**Protein content of a mouse liver digest used as an LC-MS quality-control standard [1-313 of 3446]**

Liver tissue from C57BL/6J mice was lysed and digested with trypsin using pressure cycling technology. The resulting peptide digest serves as a standard that is injected repeatedly in data-independent acquisition runs to monitor chromatography and mass spectrometer performance over time. Because the material is the same standard in every run, it gives a view of the most abundant proteins of normal mouse liver.

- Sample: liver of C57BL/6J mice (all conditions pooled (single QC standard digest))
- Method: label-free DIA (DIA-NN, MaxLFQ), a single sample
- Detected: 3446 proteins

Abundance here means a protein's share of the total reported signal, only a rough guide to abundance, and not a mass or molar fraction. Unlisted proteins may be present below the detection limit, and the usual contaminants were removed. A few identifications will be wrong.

| rank | gene name | description | amount (%) |
| --- | --- | --- | --- |
| 1 | Gstp1 | Glutathione S-transferase P 1 | 3.3 |
| 2 | Fabp1 | Fatty acid-binding protein, liver | 2.6 |
| 3 | Cps1 | Carbamoyl-phosphate synthase [ammonia], mitochondrial | 2.2 |
| 4 | Gstp2 | Glutathione S-transferase P 2 | 1.9 |
| 5 | Ca3 | Carbonic anhydrase 3 | 1.6 |
| 6 | Bhmt2 | S-methylmethionine--homocysteine S-methyltransferase BHMT2 | 1.6 |
| 7 | H2bc14/H2bc9/H2bc18/… | Histone H2B type 1-M | 1.5 |
| 8 | H2ac20/Hist2h2aa1 | Histone H2A type 2-C | 1.4 |
| 9 | Ass1 | Argininosuccinate synthase | 1.4 |
| 10 | Bhmt | Betaine--homocysteine S-methyltransferase 1 | 1.2 |
| 11 | Eef1a1 | Elongation factor 1-alpha 1 | 1.2 |
| 12 | H4c1 | Histone H4 | 1.2 |
| 13 | Adh1 | Alcohol dehydrogenase 1 | 0.99 |
| 14 | Gapdh | Glyceraldehyde-3-phosphate dehydrogenase | 0.92 |
| 15 | Hbb-b1 | Hemoglobin subunit beta-1 | 0.91 |
| 16 | Selenbp2 | Selenium-binding protein 2 | 0.89 |
| 17 | Gsta3 | Glutathione S-transferase A3 | 0.87 |
| 18 | Atp5f1a | ATP synthase F(1) complex subunit alpha, mitochondrial | 0.71 |
| 19 | Akr1c6 | Estradiol 17 beta-dehydrogenase 5 | 0.68 |
| 20 | Sord | Sorbitol dehydrogenase | 0.66 |
| 21 | Gstm2 | Glutathione S-transferase Mu 2 | 0.62 |
| 22 | Aldob | Fructose-bisphosphate aldolase B | 0.61 |
| 23 | Atp5f1b | ATP synthase F(1) complex catalytic subunit beta, mitochondrial | 0.61 |
| 24 | Rgn | Regucalcin | 0.59 |
| 25 | Arg1 | Arginase-1 | 0.58 |
| 26 | Hmgcs2 | Hydroxymethylglutaryl-CoA synthase, mitochondrial | 0.57 |
| 27 | Actb | Actin, cytoplasmic 1 | 0.56 |
| 28 | Prdx1 | Peroxiredoxin-1 | 0.56 |
| 29 | Otc | Ornithine transcarbamylase, mitochondrial | 0.55 |
| 30 | Gstm1 | Glutathione S-transferase Mu 1 | 0.54 |
| 31 | Ahcy | Adenosylhomocysteinase | 0.54 |
| 32 | Rida | 2-iminobutanoate/2-iminopropanoate deaminase | 0.52 |
| 33 | Gnmt | Glycine N-methyltransferase | 0.52 |
| 34 | H3c2 | Histone H3.2 | 0.51 |
| 35 | Mdh1 | Malate dehydrogenase, cytoplasmic | 0.51 |
| 36 | Ldha | L-lactate dehydrogenase A chain | 0.5 |
| 37 | Acaa2 | 3-ketoacyl-CoA thiolase, mitochondrial | 0.48 |
| 38 | Ugt2b17 | UDP-glucuronosyltransferase 2B17 | 0.46 |
| 39 | Aldh1b1 | Aldehyde dehydrogenase X, mitochondrial | 0.45 |
| 40 | Ces3b | Carboxylesterase 3B | 0.45 |
| 41 | Glud1 | Glutamate dehydrogenase 1, mitochondrial | 0.43 |
| 42 | Gstm3 | Glutathione S-transferase Mu 3 | 0.42 |
| 43 | Mup18/Mup6/Mup11 | Major urinary protein 18 | 0.41 |
| 44 | Scp2 | Sterol carrier protein 2 | 0.4 |
| 45 | Aldh2 | Aldehyde dehydrogenase, mitochondrial | 0.4 |
| 46 | Slc25a5 | ADP/ATP translocase 2 | 0.39 |
| 47 | Ces1d | Carboxylesterase 1D | 0.37 |
| 48 | Sod1 | Superoxide dismutase [Cu-Zn] | 0.36 |
| 49 | Prdx6 | Peroxiredoxin-6 | 0.34 |
| 50 | Aldh1l1 | Cytosolic 10-formyltetrahydrofolate dehydrogenase | 0.33 |
| 51 | Hspe1 | 10 kDa heat shock protein, mitochondrial | 0.32 |
| 52 | Fbp1 | Fructose-1,6-bisphosphatase 1 | 0.31 |
| 53 | Cat | Catalase | 0.31 |
| 54 | Got2 | Aspartate aminotransferase, mitochondrial | 0.3 |
| 55 | Mtco2 | Cytochrome c oxidase subunit 2 | 0.3 |
| 56 | Cyb5a | Cytochrome b5 | 0.3 |
| 57 | Fah | Fumarylacetoacetase | 0.29 |
| 58 | Idh1 | Isocitrate dehydrogenase [NADP] cytoplasmic | 0.28 |
| 59 | Uox | Uricase | 0.28 |
| 60 | Hpd | 4-hydroxyphenylpyruvate dioxygenase | 0.27 |
| 61 | Nudt7 | Peroxisomal coenzyme A diphosphatase NUDT7 | 0.27 |
| 62 | Asl | Argininosuccinate lyase | 0.27 |
| 63 | Ces3a | Carboxylesterase 3A | 0.26 |
| 64 | Ugt1a7 | UDP-glucuronosyltransferase 1A7 | 0.26 |
| 65 | Hspa1l | Heat shock 70 kDa protein 1-like | 0.26 |
| 66 | Pygb | Glycogen phosphorylase, brain form | 0.26 |
| 67 | Hspa5 | Endoplasmic reticulum chaperone BiP | 0.26 |
| 68 | Hadh | Hydroxyacyl-coenzyme A dehydrogenase, mitochondrial | 0.25 |
| 69 | Hspa8 | Heat shock cognate 71 kDa protein | 0.25 |
| 70 | Tubb4b | Tubulin beta-4B chain | 0.25 |
| 71 | Mgst1 | Microsomal glutathione S-transferase 1 | 0.24 |
| 72 | Atp5mf | ATP synthase F(0) complex subunit f, mitochondrial | 0.24 |
| 73 | Sardh | Sarcosine dehydrogenase, mitochondrial | 0.24 |
| 74 | Nme2 | Nucleoside diphosphate kinase B | 0.23 |
| 75 | Hsp90b1 | Endoplasmin | 0.23 |
| 76 | Comt | Catechol O-methyltransferase | 0.23 |
| 77 | Hba | Hemoglobin subunit alpha | 0.23 |
| 78 | P4hb | Protein disulfide-isomerase | 0.23 |
| 79 | Dbi | Acyl-CoA-binding protein | 0.22 |
| 80 | Acsl1 | Long-chain-fatty-acid--CoA ligase 1 | 0.21 |
| 81 | Mat1a | S-adenosylmethionine synthase isoform type-1 | 0.2 |
| 82 | Ddt | D-dopachrome decarboxylase | 0.2 |
| 83 | Aldh1a7 | Aldehyde dehydrogenase, cytosolic 1 | 0.2 |
| 84 | Decr1 | 2,4-dienoyl-CoA reductase [(3E)-enoyl-CoA-producing], mitochondrial | 0.2 |
| 85 | Aldh6a1 | Methylmalonate-semialdehyde/malonate-semialdehyde dehydrogenase [acylating], mitochondrial | 0.2 |
| 86 | Pc | Pyruvate carboxylase, mitochondrial | 0.19 |
| 87 | Glul | Glutamine synthetase | 0.19 |
| 88 | Mdh2 | Malate dehydrogenase, mitochondrial | 0.18 |
| 89 | Prdx5 | Peroxiredoxin-5, mitochondrial | 0.18 |
| 90 | Ephx2 | Bifunctional epoxide hydrolase 2 | 0.18 |
| 91 | Mif | Macrophage migration inhibitory factor | 0.18 |
| 92 | H1-4 | Histone H1.4 | 0.18 |
| 93 | Calr | Calreticulin | 0.18 |
| 94 | Atp5po | ATP synthase peripheral stalk subunit OSCP, mitochondrial | 0.17 |
| 95 | Gstz1 | Maleylacetoacetate isomerase | 0.17 |
| 96 | Ndufa4 | Cytochrome c oxidase subunit NDUFA4 | 0.17 |
| 97 | Aldh1a1 | Aldehyde dehydrogenase 1A1 | 0.17 |
| 98 | Esd | S-formylglutathione hydrolase | 0.17 |
| 99 | Etfa | Electron transfer flavoprotein subunit alpha, mitochondrial | 0.17 |
| 100 | Tkt | Transketolase | 0.16 |
| 101 | Etfb | Electron transfer flavoprotein subunit beta | 0.16 |
| 102 | Eno1 | Alpha-enolase | 0.15 |
| 103 | Gpd1 | Glycerol-3-phosphate dehydrogenase [NAD(+)], cytoplasmic | 0.15 |
| 104 | Pdia3 | Protein disulfide-isomerase A3 | 0.15 |
| 105 | Glo1 | Lactoylglutathione lyase | 0.15 |
| 106 | Aldh4a1 | Delta-1-pyrroline-5-carboxylate dehydrogenase, mitochondrial | 0.15 |
| 107 | Cox5b | Cytochrome c oxidase subunit 5B, mitochondrial | 0.15 |
| 108 | Krt8 | Keratin, type II cytoskeletal 8 | 0.15 |
| 109 | Eef2 | Elongation factor 2 | 0.15 |
| 110 | Bdh1 | D-beta-hydroxybutyrate dehydrogenase, mitochondrial | 0.15 |
| 111 | Larp4 | La-related protein 4 | 0.15 |
| 112 | Rpl27a | Large ribosomal subunit protein uL15 | 0.15 |
| 113 | Adh5 | Alcohol dehydrogenase class-3 | 0.15 |
| 114 | Cyp2d10 | Cytochrome P450 2D10 | 0.15 |
| 115 | Ces2c | Acylcarnitine hydrolase | 0.14 |
| 116 | Atp5pb | ATP synthase peripheral stalk subunit b, mitochondrial | 0.14 |
| 117 | Hspd1 | 60 kDa heat shock protein, mitochondrial | 0.14 |
| 118 | Uroc1 | Urocanate hydratase | 0.14 |
| 119 | Ehhadh | Peroxisomal bifunctional enzyme | 0.14 |
| 120 | Pgrmc1 | Membrane-associated progesterone receptor component 1 | 0.14 |
| 121 | Haao | 3-hydroxyanthranilate 3,4-dioxygenase | 0.14 |
| 122 | Rps7 | Small ribosomal subunit protein eS7 | 0.14 |
| 123 | Grhpr | Glyoxylate reductase/hydroxypyruvate reductase | 0.14 |
| 124 | Tpi1 | Triosephosphate isomerase | 0.14 |
| 125 | Fmo5 | Flavin-containing monooxygenase 5 | 0.13 |
| 126 | Tst | Thiosulfate sulfurtransferase | 0.13 |
| 127 | Pdia6 | Protein disulfide-isomerase A6 | 0.13 |
| 128 | Gpx1 | Glutathione peroxidase 1 | 0.13 |
| 129 | Rps9 | Small ribosomal subunit protein uS4 | 0.13 |
| 130 | Pklr | Pyruvate kinase PKLR | 0.13 |
| 131 | Rps26 | Small ribosomal subunit protein eS26 | 0.13 |
| 132 | Cyp2f2 | Cytochrome P450 2F2 | 0.13 |
| 133 | Tuba1a | Tubulin alpha-1A chain | 0.13 |
| 134 | Tkfc | Triokinase/FMN cyclase | 0.13 |
| 135 | Gcdh | Glutaryl-CoA dehydrogenase, mitochondrial | 0.12 |
| 136 | Aldh7a1 | Alpha-aminoadipic semialdehyde dehydrogenase | 0.12 |
| 137 | Ywhab | 14-3-3 protein beta/alpha | 0.12 |
| 138 | Hsp90ab1 | Heat shock protein HSP 90-beta | 0.12 |
| 139 | Slc25a3 | Solute carrier family 25 member 3 | 0.12 |
| 140 | Rps25 | Small ribosomal subunit protein eS25 | 0.12 |
| 141 | Nat8 | N-acetyltransferase 8 | 0.12 |
| 142 | Nipsnap1 | Protein NipSnap homolog 1 | 0.12 |
| 143 | Pah | Phenylalanine-4-hydroxylase | 0.12 |
| 144 | Rpl27 | Large ribosomal subunit protein eL27 | 0.12 |
| 145 | Cyp2e1 | Cytochrome P450 2E1 | 0.12 |
| 146 | Pgk1 | Phosphoglycerate kinase 1 | 0.12 |
| 147 | Rpl8 | Large ribosomal subunit protein uL2 | 0.12 |
| 148 | Cox6c | Cytochrome c oxidase subunit 6C | 0.12 |
| 149 | Atp5me | ATP synthase F(0) complex subunit e, mitochondrial | 0.12 |
| 150 | Atp5pd | ATP synthase peripheral stalk subunit d, mitochondrial | 0.11 |
| 151 | Rdh7 | Retinol dehydrogenase 7 | 0.11 |
| 152 | Glyat | Glycine N-acyltransferase | 0.11 |
| 153 | Dmgdh | Dimethylglycine dehydrogenase, mitochondrial | 0.11 |
| 154 | Cyp2d9 | Cytochrome P450 2D9 | 0.11 |
| 155 | Rps27a | Ubiquitin-ribosomal protein eS31 fusion protein | 0.11 |
| 156 | Rps13 | Small ribosomal subunit protein uS15 | 0.11 |
| 157 | Rps3 | Small ribosomal subunit protein uS3 | 0.11 |
| 158 | Atp5f1d | ATP synthase F(1) complex subunit delta, mitochondrial | 0.11 |
| 159 | Pygl | Glycogen phosphorylase, liver form | 0.11 |
| 160 | Abcd3 | ATP-binding cassette sub-family D member 3 | 0.11 |
| 161 | Pgam1 | Phosphoglycerate mutase 1 | 0.11 |
| 162 | H1-3 | Histone H1.3 | 0.1 |
| 163 | Uqcrc2 | Cytochrome b-c1 complex subunit 2, mitochondrial | 0.1 |
| 164 | Ak2 | Adenylate kinase 2, mitochondrial | 0.1 |
| 165 | Uqcrc1 | Cytochrome b-c1 complex subunit 1, mitochondrial | 0.1 |
| 166 | Acadvl | Very long-chain specific acyl-CoA dehydrogenase, mitochondrial | 0.1 |
| 167 | Krt18 | Keratin, type I cytoskeletal 18 | 0.1 |
| 168 | Acads | Short-chain specific acyl-CoA dehydrogenase, mitochondrial | 0.1 |
| 169 | Aox3 | Aldehyde oxidase 3 | 0.1 |
| 170 | Cyp2c54 | Cytochrome P450 2C54 | 0.1 |
| 171 | Lap3 | Cytosol aminopeptidase | 0.1 |
| 172 | Hspa9 | Stress-70 protein, mitochondrial | 0.1 |
| 173 | Mup20 | Major urinary protein 20 | 0.1 |
| 174 | Hadhb | Trifunctional enzyme subunit beta, mitochondrial | 0.1 |
| 175 | Atp5f1c | ATP synthase F(1) complex subunit gamma, mitochondrial | 0.1 |
| 176 | Txn | Thioredoxin | 0.1 |
| 177 | Ppa1 | Inorganic pyrophosphatase | 0.1 |
| 178 | Hgd | Homogentisate 1,2-dioxygenase | 0.1 |
| 179 | Rpl31 | Large ribosomal subunit protein eL31 | 0.1 |
| 180 | Rplp2 | Large ribosomal subunit protein P2 | 0.099 |
| 181 | Calm1/Calm2/Calm3 | Calmodulin-1 | 0.098 |
| 182 | Qprt | Nicotinate-nucleotide pyrophosphorylase [carboxylating] | 0.098 |
| 183 | Hsd17b4 | Peroxisomal multifunctional enzyme type 2 | 0.098 |
| 184 | Sdhb | Succinate dehydrogenase [ubiquinone] iron-sulfur subunit, mitochondrial | 0.096 |
| 185 | Rps18 | Small ribosomal subunit protein uS13 | 0.096 |
| 186 | Acat1 | Acetyl-CoA acetyltransferase, mitochondrial | 0.096 |
| 187 | Csad | Cysteine sulfinic acid decarboxylase | 0.096 |
| 188 | Eftud2 | 116 kDa U5 small nuclear ribonucleoprotein component | 0.096 |
| 189 | Inmt | Indolethylamine N-methyltransferase | 0.096 |
| 190 | Ppib | Peptidyl-prolyl cis-trans isomerase B | 0.095 |
| 191 | Acsl5 | Long-chain-fatty-acid--CoA ligase 5 | 0.095 |
| 192 | Rps3a | Small ribosomal subunit protein eS1 | 0.095 |
| 193 | Eno2 | Gamma-enolase | 0.094 |
| 194 | Dlst | Dihydrolipoyllysine-residue succinyltransferase component of 2-oxoglutarate dehydrogenase complex, mitochondrial | 0.094 |
| 195 | Akr1c13 | Aldo-keto reductase family 1 member C13 | 0.093 |
| 196 | Qdpr | Dihydropteridine reductase | 0.093 |
| 197 | Fabp5 | Fatty acid-binding protein 5 | 0.093 |
| 198 | Hsd11b1 | 11-beta-hydroxysteroid dehydrogenase 1 | 0.093 |
| 199 | Urah | 5-hydroxyisourate hydrolase | 0.092 |
| 200 | Rpl14 | Large ribosomal subunit protein eL14 | 0.092 |
| 201 | Echs1 | Enoyl-CoA hydratase, mitochondrial | 0.092 |
| 202 | Ppia | Peptidyl-prolyl cis-trans isomerase A | 0.092 |
| 203 | Atp5pf | ATP synthase peripheral stalk subunit F6, mitochondrial | 0.091 |
| 204 | Hadha | Trifunctional enzyme subunit alpha, mitochondrial | 0.091 |
| 205 | Cox4i1 | Cytochrome c oxidase subunit 4 isoform 1, mitochondrial | 0.091 |
| 206 | Rpl7 | Large ribosomal subunit protein uL30 | 0.09 |
| 207 | Fh | Fumarate hydratase, mitochondrial | 0.09 |
| 208 | Eef1d | Elongation factor 1-delta | 0.089 |
| 209 | Gstt1 | Glutathione S-transferase theta-1 | 0.089 |
| 210 | Acadm | Medium-chain specific acyl-CoA dehydrogenase, mitochondrial | 0.089 |
| 211 | Acsm1 | Acyl-coenzyme A synthetase ACSM1, mitochondrial | 0.088 |
| 212 | Aldh8a1 | 2-aminomuconic semialdehyde dehydrogenase | 0.088 |
| 213 | Akr1a1 | Aldo-keto reductase family 1 member A1 | 0.087 |
| 214 | Rack1 | Small ribosomal subunit protein RACK1 | 0.086 |
| 215 | Acox1 | Peroxisomal acyl-coenzyme A oxidase 1 | 0.086 |
| 216 | Stard10 | START domain-containing protein 10 | 0.085 |
| 217 | Mthfd1 | C-1-tetrahydrofolate synthase, cytoplasmic | 0.085 |
| 218 | Abhd14b | Putative protein-lysine deacylase ABHD14B | 0.083 |
| 219 | Selenbp1 | Methanethiol oxidase | 0.083 |
| 220 | Rpl13 | Large ribosomal subunit protein eL13 | 0.083 |
| 221 | Atp5mg | ATP synthase F(0) complex subunit g, mitochondrial | 0.083 |
| 222 | Pbld1 | Phenazine biosynthesis-like domain-containing protein 1 | 0.083 |
| 223 | Hsd17b10 | 3-hydroxyacyl-CoA dehydrogenase type-2 | 0.082 |
| 224 | Sod2 | Superoxide dismutase [Mn], mitochondrial | 0.082 |
| 225 | Dhdh | Trans-1,2-dihydrobenzene-1,2-diol dehydrogenase | 0.082 |
| 226 | Cox5a | Cytochrome c oxidase subunit 5A, mitochondrial | 0.082 |
| 227 | Eef1g | Elongation factor 1-gamma | 0.082 |
| 228 | Arf1 | ADP-ribosylation factor 1 | 0.082 |
| 229 | Adk | Adenosine kinase | 0.081 |
| 230 | Rpn1 | Dolichyl-diphosphooligosaccharide--protein glycosyltransferase subunit 1 | 0.08 |
| 231 | Cyp2c29 | Cytochrome P450 2C29 | 0.08 |
| 232 | Ces2a | Pyrethroid hydrolase Ces2a | 0.08 |
| 233 | Cth | Cystathionine gamma-lyase | 0.079 |
| 234 | Cyp27a1 | Sterol 26-hydroxylase, mitochondrial | 0.079 |
| 235 | Tuba4a | Tubulin alpha-4A chain | 0.079 |
| 236 | Pgm1 | Phosphoglucomutase-1 | 0.079 |
| 237 | Ces1f | Carboxylesterase 1F | 0.078 |
| 238 | Rpsa | Small ribosomal subunit protein uS2 | 0.078 |
| 239 | Rpl12 | Large ribosomal subunit protein uL11 | 0.077 |
| 240 | Ftcd | Formimidoyltransferase-cyclodeaminase | 0.077 |
| 241 | Gdi2 | Rab GDP dissociation inhibitor beta | 0.077 |
| 242 | Acat2 | Acetyl-CoA acetyltransferase, cytosolic | 0.077 |
| 243 | Rpl13a | Large ribosomal subunit protein uL13 | 0.077 |
| 244 | Prdx3 | Thioredoxin-dependent peroxide reductase, mitochondrial | 0.076 |
| 245 | Sar1b | Small COPII coat GTPase SAR1B | 0.076 |
| 246 | Rpl10a | Large ribosomal subunit protein uL1 | 0.075 |
| 247 | Alb | Albumin | 0.075 |
| 248 | Rpl22 | Large ribosomal subunit protein eL22 | 0.075 |
| 249 | Rpl21 | Large ribosomal subunit protein eL21 | 0.075 |
| 250 | Blvrb | Flavin reductase (NADPH) | 0.075 |
| 251 | Rps6 | Small ribosomal subunit protein eS6 | 0.075 |
| 252 | Sec14l2 | SEC14-like protein 2 | 0.074 |
| 253 | Pygm | Glycogen phosphorylase, muscle form | 0.074 |
| 254 | Cyp2c50 | Cytochrome P450 2C50 | 0.073 |
| 255 | Eif4a1 | Eukaryotic initiation factor 4A-I | 0.073 |
| 256 | Pecr | Peroxisomal trans-2-enoyl-CoA reductase | 0.073 |
| 257 | Ephx1 | Epoxide hydrolase 1 | 0.073 |
| 258 | Ugt2a3 | UDP-glucuronosyltransferase 2A3 | 0.073 |
| 259 | Rpl18 | Large ribosomal subunit protein eL18 | 0.072 |
| 260 | Rpl6 | Large ribosomal subunit protein eL6 | 0.072 |
| 261 | Kyat3 | Kynurenine--oxoglutarate transaminase 3 | 0.072 |
| 262 | Rps28 | Small ribosomal subunit protein eS28 | 0.071 |
| 263 | Hint1 | Adenosine 5'-monophosphoramidase HINT1 | 0.071 |
| 264 | Cox7a2 | Cytochrome c oxidase subunit 7A2, mitochondrial | 0.071 |
| 265 | Aco1 | Cytoplasmic aconitate hydratase | 0.07 |
| 266 | Fasn | Fatty acid synthase | 0.07 |
| 267 | Uqcr10 | Cytochrome b-c1 complex subunit 9 | 0.07 |
| 268 | Rps15a | Small ribosomal subunit protein uS8 | 0.07 |
| 269 | Ak3 | GTP:AMP phosphotransferase AK3, mitochondrial | 0.07 |
| 270 | Atp5f1e | ATP synthase F(1) complex subunit epsilon, mitochondrial | 0.07 |
| 271 | Hagh | Hydroxyacylglutathione hydrolase, mitochondrial | 0.068 |
| 272 | Cyc1 | Cytochrome c1, heme protein, mitochondrial | 0.068 |
| 273 | Cyp2d26 | Cytochrome P450 2D26 | 0.068 |
| 274 | Aldh9a1 | 4-trimethylaminobutyraldehyde dehydrogenase | 0.067 |
| 275 | Isoc2a | Isochorismatase domain-containing protein 2A | 0.067 |
| 276 | Mcat | Malonyl-CoA-acyl carrier protein transacylase, mitochondrial | 0.067 |
| 277 | Rps2 | Small ribosomal subunit protein uS5 | 0.067 |
| 278 | Cox7c | Cytochrome c oxidase subunit 7C, mitochondrial | 0.066 |
| 279 | Dlat | Dihydrolipoyllysine-residue acetyltransferase component of pyruvate dehydrogenase complex, mitochondrial | 0.066 |
| 280 | Tubb2a | Tubulin beta-2A chain | 0.065 |
| 281 | Aadac | Arylacetamide deacetylase | 0.065 |
| 282 | Fau | Ubiquitin-like FUBI-ribosomal protein eS30 fusion protein | 0.064 |
| 283 | Ces2e | Pyrethroid hydrolase Ces2e | 0.064 |
| 284 | Rpl26 | Large ribosomal subunit protein uL24 | 0.064 |
| 285 | Hal | Histidine ammonia-lyase | 0.064 |
| 286 | Rps4x | Small ribosomal subunit protein eS4 | 0.063 |
| 287 | Anxa6 | Annexin A6 | 0.063 |
| 288 | Cyp1a2 | Cytochrome P450 1A2 | 0.063 |
| 289 | Sdha | Succinate dehydrogenase [ubiquinone] flavoprotein subunit, mitochondrial | 0.063 |
| 290 | Acly | ATP-citrate synthase | 0.062 |
| 291 | Rpl3 | Large ribosomal subunit protein uL3 | 0.062 |
| 292 | Pccb | Propionyl-CoA carboxylase beta chain, mitochondrial | 0.062 |
| 293 | Rpl15 | Large ribosomal subunit protein eL15 | 0.061 |
| 294 | Rpl38 | Large ribosomal subunit protein eL38 | 0.061 |
| 295 | Cryz | Quinone oxidoreductase | 0.061 |
| 296 | Ddost | Dolichyl-diphosphooligosaccharide--protein glycosyltransferase 48 kDa subunit | 0.06 |
| 297 | Acadl | Long-chain specific acyl-CoA dehydrogenase, mitochondrial | 0.06 |
| 298 | Shmt2 | Serine hydroxymethyltransferase, mitochondrial | 0.06 |
| 299 | Phb2 | Prohibitin-2 | 0.06 |
| 300 | Cltc | Clathrin heavy chain 1 | 0.06 |
| 301 | Mup3 | Major urinary protein 3 | 0.06 |
| 302 | Park7 | Parkinson disease protein 7 homolog | 0.06 |
| 303 | Tufm | Elongation factor Tu, mitochondrial | 0.059 |
| 304 | Slc25a13 | Electrogenic aspartate/glutamate antiporter SLC25A13, mitochondrial | 0.059 |
| 305 | Phb1 | Prohibitin 1 | 0.059 |
| 306 | Ugt1a1 | UDP-glucuronosyltransferase 1A1 | 0.059 |
| 307 | Dld | Dihydrolipoyl dehydrogenase, mitochondrial | 0.059 |
| 308 | Sephs2 | Selenide, water dikinase 2 | 0.058 |
| 309 | Rpl35a | Large ribosomal subunit protein eL33 | 0.058 |
| 310 | Lsm4 | U6 snRNA-associated Sm-like protein LSm4 | 0.058 |
| 311 | Rpl7a | Large ribosomal subunit protein eL8 | 0.058 |
| 312 | Rps8 | Small ribosomal subunit protein eS8 | 0.058 |
| 313 | Rpl4 | Large ribosomal subunit protein uL4 | 0.057 |

Values are each protein's percentage share of the total measured intensity, not absolute amounts. Urea cycle enzymes (Cps1, Ass1, Otc, Arg1), methionine and one-carbon enzymes (Bhmt, Bhmt2, Gnmt, Ahcy) and many glutathione S-transferases rank near the top, as expected for hepatocytes. Hemoglobin beta reflects blood retained in the tissue, and major urinary proteins are secreted liver products. Histones rank high because the whole tissue, nuclei included, was digested.